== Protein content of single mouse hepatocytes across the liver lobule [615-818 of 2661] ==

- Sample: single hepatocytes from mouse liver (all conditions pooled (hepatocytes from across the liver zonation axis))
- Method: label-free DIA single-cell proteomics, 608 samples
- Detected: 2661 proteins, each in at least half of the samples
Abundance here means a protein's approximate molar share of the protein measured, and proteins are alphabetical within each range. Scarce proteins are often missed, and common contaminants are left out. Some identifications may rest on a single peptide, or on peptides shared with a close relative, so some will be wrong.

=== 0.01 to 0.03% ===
gene	description
Abat	4-aminobutyrate aminotransferase, mitochondrial
Acad9	Complex I assembly factor ACAD9, mitochondrial
Acsf3	Malonate--CoA ligase ACSF3, mitochondrial
Afg3l2	Mitochondrial inner membrane m-AAA protease component AFG3L2
Akr1c6	Estradiol 17 beta-dehydrogenase 5
Akr1d1	Aldo-keto reductase family 1 member D1
Akr7a2	Aflatoxin B1 aldehyde reductase member 2
Aldh1a1	Aldehyde dehydrogenase 1A1
Aldh5a1	Succinate-semialdehyde dehydrogenase, mitochondrial
Apmap	Adipocyte plasma membrane-associated protein
Apoa2	Apolipoprotein A-II
Apoo	MICOS complex subunit Mic26
Arf6	ADP-ribosylation factor 6
Arl1	ADP-ribosylation factor-like protein 1
Arpc2	Actin-related protein 2/3 complex subunit 2
Arpc3	Actin-related protein 2/3 complex subunit 3
Asgr2	Asialoglycoprotein receptor 2
Aspdh	Aspartate dehydrogenase domain-containing protein
Atg7	Ubiquitin-like modifier-activating enzyme ATG7
Atp11c	Phospholipid-transporting ATPase 11C
Atp6v1e1	V-type proton ATPase subunit E 1
Bcl2l13	Bcl-2-like protein 13
Bola3	BolA-like protein 3
Ca5a	Carbonic anhydrase 5A, mitochondrial
Capza1	F-actin-capping protein subunit alpha-1
Capzb	F-actin-capping protein subunit beta
Cbr1	Carbonyl reductase [NADPH] 1
Ccdc12	Coiled-coil domain-containing protein 12
Cdc42	Cell division control protein 42 homolog
Ces1	Liver carboxylesterase 1
Chmp3	Charged multivesicular body protein 3
Clpx	ATP-dependent clpX-like chaperone, mitochondrial
Cox16	Cytochrome c oxidase assembly protein COX16 homolog, mitochondrial
Cox20	Cytochrome c oxidase assembly protein COX20, mitochondrial
Cox5a	Cytochrome c oxidase subunit 5A, mitochondrial
Cox7b	Cytochrome c oxidase subunit 7B, mitochondrial
Crot	Peroxisomal carnitine O-octanoyltransferase
Cryzl2	Quinone oxidoreductase-like protein 2
Cttn	Src substrate cortactin
Cyp3a13	Cytochrome P450 3A13
Cyp4f14	Leukotriene-B4 omega-hydroxylase 3
Cyp4v2	Cytochrome P450 4V2
Cyp51a1	Lanosterol 14-alpha demethylase
Cyp8b1	7-alpha-hydroxycholest-4-en-3-one 12-alpha-hydroxylase
Dglucy	D-glutamate cyclase, mitochondrial
Dhcr24	Delta(24)-sterol reductase
Dhrs7	Dehydrogenase/reductase SDR family member 7
Dhrs7b	Dehydrogenase/reductase SDR family member 7B
Dhtkd1	2-oxoadipate dehydrogenase complex component E1
Dnaja3	DnaJ homolog subfamily A member 3, mitochondrial
Dpm3	Dolichol-phosphate mannosyltransferase subunit 3
Eif5a	Eukaryotic translation initiation factor 5A-1
Elavl1	ELAV-like protein 1
Emc2	ER membrane protein complex subunit 2
Emc7	Endoplasmic reticulum membrane protein complex subunit 7
Emc8	ER membrane protein complex subunit 8
Entpd5	Ectonucleoside triphosphate diphosphohydrolase 5
Ergic1	Endoplasmic reticulum-Golgi intermediate compartment protein 1
Eva1a	Protein eva-1 homolog A
Faah	Fatty-acid amide hydrolase 1
Fabp5	Fatty acid-binding protein 5
Fahd2a	Oxaloacetate tautomerase Fahd2a, mitochondrial
Fam210b	Protein FAM210B, mitochondrial
Fech	Ferrochelatase, mitochondrial
Fus	RNA-binding protein FUS
Fxn	Frataxin, mitochondrial
Ganab	Neutral alpha-glucosidase AB
Gc	Vitamin D-binding protein
Gcat	2-amino-3-ketobutyrate coenzyme A ligase, mitochondrial
Gcsh	Glycine cleavage system H protein, mitochondrial
Gdi2	Rab GDP dissociation inhibitor beta
Ghitm	Growth hormone-inducible transmembrane protein
Gjb1	Gap junction beta-1 protein
Gldc	Glycine dehydrogenase (decarboxylating), mitochondrial
Glo1	Lactoylglutathione lyase
Glod4	Glyoxalase domain-containing protein 4
Gm2a	Ganglioside GM2 activator
Gna11	Guanine nucleotide-binding protein subunit alpha-11
Gng12	Guanine nucleotide-binding protein G(I)/G(S)/G(O) subunit gamma-12
Grhpr	Glyoxylate reductase/hydroxypyruvate reductase
Gstm2	Glutathione S-transferase Mu 2
Gsto1	Glutathione S-transferase omega-1
H2bc26	Histone H2B type 3-B
Hacd2	Very-long-chain (3R)-3-hydroxyacyl-CoA dehydratase 2
Hgd	Homogentisate 1,2-dioxygenase
Hm13	Signal peptide peptidase
Hnrnpa1	Heterogeneous nuclear ribonucleoprotein A1
Hnrnpk	Heterogeneous nuclear ribonucleoprotein K
Hnrnpl	Heterogeneous nuclear ribonucleoprotein L
Hsd17b11	Estradiol 17-beta-dehydrogenase 11
Hsd17b6	17-beta-hydroxysteroid dehydrogenase type 6
Hsd3b5	NADPH-dependent 3-keto-steroid reductase Hsd3b5
Hsd3b7	3 beta-hydroxysteroid dehydrogenase type 7
Idh3g	Isocitrate dehydrogenase [NAD] subunit gamma 1, mitochondrial
Ifitm3	Interferon-induced transmembrane protein 3
Irgm1	Immunity-related GTPase family M protein 1
Isca2	Iron-sulfur cluster assembly 2 homolog, mitochondrial
Iscu	Iron-sulfur cluster assembly enzyme ISCU
L2hgdh	L-2-hydroxyglutarate dehydrogenase, mitochondrial
Lactb	Serine beta-lactamase-like protein LACTB, mitochondrial
Lmnb2	Lamin-B2
Lonp2	Lon protease homolog 2, peroxisomal
Magt1	Dolichyl-diphosphooligosaccharide--protein glycosyltransferase subunit MAGT1
Mettl26	Methyltransferase-like 26
Mmab	Corrinoid adenosyltransferase MMAB
Mmgt1	ER membrane protein complex subunit 5
Mpc2	Mitochondrial pyruvate carrier 2
Mpdu1	Mannose-P-dolichol utilization defect 1 protein
Mrpl13	Large ribosomal subunit protein uL13m
Mrpl14	Large ribosomal subunit protein uL14m
Mrpl18	Large ribosomal subunit protein uL18m
Mrpl30	Large ribosomal subunit protein uL30m
Mrpl41	Large ribosomal subunit protein mL41
Mrpl45	Large ribosomal subunit protein mL45
Mrpl58	Large ribosomal subunit protein mL62
Mrps10	Small ribosomal subunit protein uS10m
Mrps15	Small ribosomal subunit protein uS15m
Mrps22	Small ribosomal subunit protein mS22
Mrps26	Small ribosomal subunit protein mS26
Mrps28	Small ribosomal subunit protein bS1m
Mrps5	Small ribosomal subunit protein uS5m
Mthfs	5-formyltetrahydrofolate cyclo-ligase
Mup3	Major urinary protein 3
Naxe	NAD(P)H-hydrate epimerase
Nceh1	Neutral cholesterol ester hydrolase 1
Ncln	BOS complex subunit NCLN
Ndufa1	NADH dehydrogenase [ubiquinone] 1 alpha subcomplex subunit 1
Ndufa9	NADH dehydrogenase [ubiquinone] 1 alpha subcomplex subunit 9, mitochondrial
Nme2	Nucleoside diphosphate kinase B
Nop56	Nucleolar protein 56
Nras	GTPase NRas
Ormdl2	ORM1-like protein 2
Pabpc1	Polyadenylate-binding protein 1
Pdhx	Pyruvate dehydrogenase protein X component, mitochondrial
Pdzk1	Na(+)/H(+) exchange regulatory cofactor NHE-RF3
Pebp1	Phosphatidylethanolamine-binding protein 1
Plekho1	Pleckstrin homology domain-containing family O member 1
Pmpca	Mitochondrial-processing peptidase subunit alpha
Poldip2	Polymerase delta-interacting protein 2
Pon2	Serum paraoxonase/arylesterase 2
Preb	Guanine nucleotide-exchange factor SEC12
Prodh2	Hydroxyproline dehydrogenase
Prpf19	Pre-mRNA-processing factor 19
Ptbp3	Polypyrimidine tract-binding protein 3
Pura	Transcriptional activator protein Pur-alpha
Pxmp2	Peroxisomal membrane protein 2
Pygl	Glycogen phosphorylase, liver form
Q8VE95	UPF0598 protein C8orf82 homolog
Rab2a	Ras-related protein Rab-2A
Rab9a	Ras-related protein Rab-9A
Rabl3	Rab-like protein 3
Rala	Ras-related protein Ral-A
Raly	RNA-binding protein Raly
Rbm8a	RNA-binding protein 8A
Rbmxl1	RNA binding motif protein, X-linked-like-1
Rdh11	Retinol dehydrogenase 11
Rdx	Radixin
Rpl10	Large ribosomal subunit protein uL16
Rpl13a	Large ribosomal subunit protein uL13
Rpl37	Large ribosomal subunit protein eL37
Rpl37a	Large ribosomal subunit protein eL43
Rps2	Small ribosomal subunit protein uS5
Rps23	Small ribosomal subunit protein uS12
Rps29	Small ribosomal subunit protein uS14
Sacm1l	Phosphatidylinositol-3-phosphatase SAC1
Sdhaf4	Succinate dehydrogenase assembly factor 4, mitochondrial
Sds	L-serine dehydratase/L-threonine deaminase
Sec62	Translocation protein SEC62
Sf3b6	Splicing factor 3B subunit 6
Sfpq	Splicing factor, proline- and glutamine-rich
Slc22a27	Solute carrier family 22 member 27
Slc25a42	Mitochondrial coenzyme A transporter SLC25A42
Slc25a45	Solute carrier family 25 member 45
Sod1	Superoxide dismutase [Cu-Zn]
Sod2	Superoxide dismutase [Mn], mitochondrial
Spcs3	Signal peptidase complex subunit 3
Srpra	Signal recognition particle receptor subunit alpha
Srsf7	Serine/arginine-rich splicing factor 7
Taco1	Translational activator of cytochrome c oxidase 1
Tf	Serotransferrin
Thoc1	THO complex subunit 1
Timm44	Mitochondrial import inner membrane translocase subunit TIM44
Timm50	Mitochondrial import inner membrane translocase subunit TIM50
Tm7sf2	Delta(14)-sterol reductase TM7SF2
Tm9sf2	Transmembrane 9 superfamily member 2
Tmco1	Calcium load-activated calcium channel
Tmed2	Transmembrane emp24 domain-containing protein 2
Tmem109	Voltage-gated monoatomic cation channel TMEM109
Tmem126a	Transmembrane protein 126A
Tmem205	Transmembrane protein 205
Tmx1	Thioredoxin-related transmembrane protein 1
Tomm22	Mitochondrial import receptor subunit TOM22 homolog
Tomm70	Mitochondrial import receptor subunit TOM70
Tpm2	Tropomyosin beta chain
Tpm3	Tropomyosin alpha-3 chain
Tstd3	Thiosulfate sulfurtransferase/rhodanese-like domain-containing protein 3
Tuba1c	Tubulin alpha-1C chain
Tubb4b	Tubulin beta-4B chain
Txn2	Thioredoxin, mitochondrial
Usp14	Ubiquitin carboxyl-terminal hydrolase 14
Ywhae	14-3-3 protein epsilon
Ywhag	14-3-3 protein gamma
Ywhaz	14-3-3 protein zeta/delta
Zmpste24	CAAX prenyl protease 1 homolog